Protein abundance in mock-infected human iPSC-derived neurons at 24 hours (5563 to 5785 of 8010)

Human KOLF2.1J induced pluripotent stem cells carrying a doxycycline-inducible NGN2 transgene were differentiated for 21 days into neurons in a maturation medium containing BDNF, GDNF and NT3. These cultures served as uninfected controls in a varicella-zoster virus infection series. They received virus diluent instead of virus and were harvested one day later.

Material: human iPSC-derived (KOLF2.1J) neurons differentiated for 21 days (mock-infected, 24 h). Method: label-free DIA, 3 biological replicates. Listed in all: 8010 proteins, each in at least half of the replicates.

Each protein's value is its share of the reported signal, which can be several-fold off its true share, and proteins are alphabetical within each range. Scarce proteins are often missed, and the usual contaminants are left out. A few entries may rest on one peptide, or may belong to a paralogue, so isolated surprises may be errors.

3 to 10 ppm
Activator of basal transcription 1 (ABT1)
Actin, cytoplasmic 1 (ACTB)
AarF domain-containing protein kinase 1 (ADCK1)
1-acyl-sn-glycerol-3-phosphate acyltransferase gamma (AGPAT3)
Apical junction component 1 homolog (AJM1)
Annexin A3 (ANXA3)
AP-4 complex subunit beta-1 (AP4B1)
ADP-ribosylation factor-related protein 1 (ARFRP1)
Rho guanine nucleotide exchange factor 16 (ARHGEF16)
Arylsulfatase K (ARSK)
Ankyrin repeat and SOCS box protein 3 (ASB3)
Acid-sensing ion channel 4 (ASIC4)
Cell death regulator Aven (AVEN)
Bcl2-associated agonist of cell death (BAD)
BAG family molecular chaperone regulator 2 (BAG2)
Bromodomain adjacent to zinc finger domain protein 2B (BAZ2B)
Bromodomain-containing protein 1 (BRD1)
Breast cancer metastasis-suppressor 1-like protein (BRMS1L)
BUD13 homolog (BUD13)
Voltage-dependent calcium channel subunit alpha-2/delta-3 (CACNA2D3)
Calmodulin-lysine N-methyltransferase (CAMKMT)
Coiled-coil domain-containing protein 158 (CCDC158)
Coiled-coil domain-containing protein 25 (CCDC25)
Hsp90 co-chaperone Cdc37-like 1 (CDC37L1)
Cadherin-7 (CDH7)
Charged multivesicular body protein 4a (CHMP4A)
Battenin (CLN3)
Polyribonucleotide 5'-hydroxyl-kinase Clp1 (CLP1)
Carboxymethylenebutenolidase homolog (CMBL)
COMM domain-containing protein 10 (COMMD10)
Ubiquinone biosynthesis protein COQ9, mitochondrial (COQ9)
Ceramide-1-phosphate transfer protein (CPTP)
Cytochrome b5 (CYB5A)
Neuferricin (CYB5D2)
ATP-dependent RNA helicase DDX19B (DDX19B)
Peroxisomal 2,4-dienoyl-CoA reductase [(3E)-enoyl-CoA-producing] (DECR2)
Differentially expressed in FDCP 8 homolog (DEF8)
Dimethyladenosine transferase (DIMT1)
Dipeptidyl peptidase 8 (DPP8)
Endothelin-converting enzyme 1 (ECE1)
EEIG family member 2 (EEIG2)
Histone-lysine N-methyltransferase EHMT1 (EHMT1)
ER membrane protein complex subunit 9 (EMC9)
DNA excision repair protein ERCC-1 (ERCC1)
Fas apoptotic inhibitory molecule 1 (FAIM)
Protein FAM167A (FAM167A)
Protein FAM168A (FAM168A)
Protein FAM200C (FAM200C)
Protein FAM210A (FAM210A)
F-box only protein 38 (FBXO38)
rRNA-processing protein FCF1 homolog (FCF1)
Fasciculation and elongation protein zeta-1 (FEZ1)
Fibronectin type III domain-containing protein 10 (FNDC10)
Plasma alpha-L-fucosidase (FUCA2)
Gem-associated protein 7 (GEMIN7)
Glutaredoxin-1 (GLRX)
Guanine nucleotide-binding protein-like 3-like protein (GNL3L)
Golgin subfamily A member 1 (GOLGA1)
Growth factor receptor-bound protein 10 (GRB10)
Glutamate receptor 1 (GRIA1)
Transcription initiation factor IIA subunit 2 (GTF2A2)
Transcription initiation factor IIE subunit beta (GTF2E2)
E3 ubiquitin-protein ligase HACE1 (HACE1)
Histone deacetylase 1 (HDAC1)
Histone deacetylase 5 (HDAC5)
Protein HIRA (HIRA)
3-hydroxy-3-methylglutaryl-coenzyme A reductase (HMGCR)
BLOC-2 complex member HPS6 (HPS6)
Immunoglobulin superfamily member 21 (IGSF21)
U3 small nucleolar ribonucleoprotein protein IMP4 (IMP4)
Inhibitor of growth protein 1 (ING1)
Phosphatidylinositol 4,5-bisphosphate 5-phosphatase A (INPP5J)
Integrator complex subunit 9 (INTS9)
Ras GTPase-activating-like protein IQGAP1 (IQGAP1)
Inositol-trisphosphate 3-kinase C (ITPKC)
Intersectin-2 (ITSN2)
Junction-mediating and -regulatory protein (JMY)
Kelch repeat and BTB domain-containing protein 7 (KBTBD7)
Kelch-like ECH-associated protein 1 (KEAP1)
KH domain-containing, RNA-binding, signal transduction-associated protein 2 (KHDRBS2)
Sickle tail protein homolog (KIAA1217)
Kelch domain-containing protein 8A (KLHDC8A)
Kelch-like protein 18 (KLHL18)
Kelch-like protein 3 (KLHL3)
tRNA wybutosine-synthesizing protein 4 (LCMT2)
Low-density lipoprotein receptor (LDLR)
RNA polymerase-associated protein LEO1 (LEO1)
DNA ligase 4 (LIG4)
Protein LLP homolog (LLPH)
Lysophosphatidylcholine acyltransferase 2 (LPCAT2)
Phosphatidate phosphatase LPIN1 (LPIN1)
DISP complex protein LRCH3 (LRCH3)
Leucine-rich repeat transmembrane neuronal protein 4 (LRRTM4)
Leucine-zipper-like transcriptional regulator 1 (LZTR1)
Mitogen-activated protein kinase kinase kinase 4 (MAP3K4)
Mitogen-activated protein kinase 14 (MAPK14)
MAP kinase-activated protein kinase 2 (MAPKAPK2)
MAU2 chromatid cohesion factor homolog (MAU2)
DNA replication licensing factor MCM4 (MCM4)
Mediator of RNA polymerase II transcription subunit 14 (MED14)
Mediator of RNA polymerase II transcription subunit 19 (MED19)
Alpha-1,6-mannosylglycoprotein 6-beta-N-acetylglucosaminyltransferase A (MGAT5)
MRG/MORF4L-binding protein (MRGBP)
Large ribosomal subunit protein bL32m (MRPL32)
Small ribosomal subunit protein bS18m (MRPS18C)
Mitochondrial ribosome-associated GTPase 1 (MTG1)
Mitochondrial nucleoid-associated protein 1 (MTNAP1)
N-alpha-acetyltransferase 80 (NAA80)
Nuclear distribution protein nudE-like 1 (NDEL1)
Nucleoside diphosphate kinase 6 (NME6)
Nuclear receptor subfamily 2 group C member 2 (NR2C2)
5-cytosine rRNA methyltransferase NSUN4 (NSUN4)
Nucleotide triphosphate diphosphatase NUDT15 (NUDT15)
2-oxoglutarate and iron-dependent oxygenase domain-containing protein 3 (OGFOD3)
Origin recognition complex subunit 3 (ORC3)
Oxidoreductase NAD-binding domain-containing protein 1 (OXNAD1)
Protocadherin-8 (PCDH8)
Programmed cell death protein 2 (PDCD2)
3',5'-cyclic-AMP phosphodiesterase 4C (PDE4C)
Inactive tyrosine-protein kinase PEAK1 (PEAK1)
Peroxisomal ATPase PEX1 (PEX1)
Peroxisomal membrane protein PEX13 (PEX13)
Phosphorylated adapter RNA export protein (PHAX)
PHD finger protein 20-like protein 1 (PHF20L1)
PHD finger protein 21A (PHF21A)
PHD finger protein 3 (PHF3)
Phosphorylase b kinase gamma catalytic chain, liver/testis isoform (PHKG2)
Phosphatidylinositol 4,5-bisphosphate 3-kinase catalytic subunit beta isoform (PIK3CB)
Serine/threonine-protein kinase N2 (PKN2)
Plastin-3 (PLS3)
DNA-directed RNA polymerase III subunit RPC1 (POLR3A)
DNA-directed RNA polymerase III subunit RPC4 (POLR3D)
Putative nuclear envelope pore membrane protein POM 121B (POM121B/POM121C/POM121)
Serum paraoxonase/arylesterase 1 (PON1)
Protein phosphatase 1 regulatory subunit 12C (PPP1R12C)
Protein phosphatase 1 regulatory subunit 16A (PPP1R16A)
Proteasome assembly chaperone 4 (PSMG4)
Pentatricopeptide repeat-containing protein 1, mitochondrial (PTCD1)
Peptidyl-tRNA hydrolase (PTRH1)
PWWP domain-containing protein 2A (PWWP2A)
Peroxidasin homolog (PXDN)
Sulfhydryl oxidase 1 (QSOX1)
Prenylated Rab acceptor protein 1 (RABAC1)
Helicase ARIP4 (RAD54L2)
Retinoblastoma-associated protein (RB1)
RB-associated KRAB zinc finger protein (RBAK/ZNF22/ZNF605/…)
RNA-binding protein 20 (RBM20)
CAAX prenyl protease 2 (RCE1)
Arginine-glutamic acid dipeptide repeats protein (RERE)
Reticulophagy regulator 1 (RETREG1)
Rhomboid domain-containing protein 3 (RHBDD3)
2-5A-dependent ribonuclease (RNASEL)
Rho-related GTP-binding protein RhoE (RND3)
E3 ubiquitin-protein ligase RNF34 (RNF34)
Ribonuclease P protein subunit p38 (RPP38)
Ras-related protein R-Ras (RRAS)
RWD domain-containing protein 1 (RWDD1)
Protein SAAL1 (SAAL1)
Histone deacetylase complex subunit SAP130 (SAP130)
Sodium channel protein type 7 subunit alpha (SCN7A)
Secernin-2 (SCRN2)
Protein-associating with the carboxyl-terminal domain of ezrin (SCYL3)
Secreted frizzled-related protein 1 (SFRP1)
Splicing factor, suppressor of white-apricot homolog (SFSWAP)
Sideroflexin-2 (SFXN2)
SH3 domain-binding protein 5-like (SH3BP5L)
Monocarboxylate transporter 2 (SLC16A7)
Sialin (SLC17A5)
Long-chain fatty acid transport protein 3 (SLC27A3)
Large neutral amino acids transporter small subunit 4 (SLC43A2)
Equilibrative nucleobase transporter 1 (SLC43A3)
Cationic amino acid transporter 3 (SLC7A3)
Small acidic protein (SMAP)
SWI/SNF-related matrix-associated actin-dependent regulator of chromatin subfamily D member 2 (SMARCD2)
Sorting nexin-14 (SNX14)
Sorting nexin-19 (SNX19)
Sterol O-acyltransferase 1 (SOAT1)
VPS10 domain-containing receptor SorCS3 (SORCS3)
Transcription factor SOX-11 (SOX11)
Spermatogenesis-associated protein 20 (SPATA20)
SPATS2-like protein (SPATS2L)
Spatacsin (SPG11)
Alpha-N-acetylneuraminide alpha-2,8-sialyltransferase (ST8SIA1)
Stomatin-like protein 1 (STOML1)
Pre-mRNA-splicing factor SYF2 (SYF2)
Synaptotagmin-6 (SYT6)
TGF-beta-activated kinase 1 and MAP3K7-binding protein 2 (TAB2)
Transcriptional adapter 2-beta (TADA2B)
TAF6-like RNA polymerase II p300/CBP-associated factor-associated factor 65 kDa subunit 6L (TAF6L)
Protein TASOR 2 (TASOR2)
Transcription elongation factor A protein 2 (TCEA2)
Thymidine kinase 2, mitochondrial (TK2)
Transketolase-like protein 2 (TKTL2)
Translation machinery-associated protein 16 (TMA16)
Transmembrane and coiled-coil domains protein 2 (TMCC2)
Transmembrane protein 230 (TMEM230)
Tropomodulin-3 (TMOD3)
Tumor necrosis factor receptor superfamily member 10B (TNFRSF10B)
Trinucleotide repeat-containing gene 6B protein (TNRC6B)
DNA topoisomerase 3-beta-1 (TOP3B)
TNF receptor-associated factor 4 (TRAF4)
E3 ubiquitin-protein ligase TRIM13 (TRIM13)
tRNA (adenine(58)-N(1))-methyltransferase catalytic subunit TRMT61A (TRMT61A)
tRNA-splicing endonuclease subunit Sen34 (TSEN34)
Tetraspanin-4 (TSPAN4)
Testis-specific Y-encoded protein 8 (TSPY8/TSPY4/TSPY3/…)
Tetratricopeptide repeat protein 1 (TTC1)
Tetratricopeptide repeat protein 33 (TTC33)
Ubiquitin-protein ligase E3B (UBE3B)
E3 ubiquitin-protein ligase UHRF2 (UHRF2)
Netrin receptor UNC5D (UNC5D)
RING finger protein unkempt homolog (UNK)
Ubiquitin carboxyl-terminal hydrolase 31 (USP31)
YY1-associated factor 2 (YAF2)
3'-5' RNA helicase YTHDC2 (YTHDC2)
Zinc finger and BTB domain-containing protein 10 (ZBTB10)
Zinc finger CCCH domain-containing protein 18 (ZC3H18)
Palmitoyltransferase ZDHHC14 (ZDHHC14)
AN1-type zinc finger protein 2B (ZFAND2B)
Zinc finger protein 462 (ZNF462)
Zinc finger protein 609 (ZNF609)
Zinc finger protein 787 (ZNF787)
Zinc finger SWIM domain-containing protein 8 (ZSWIM8)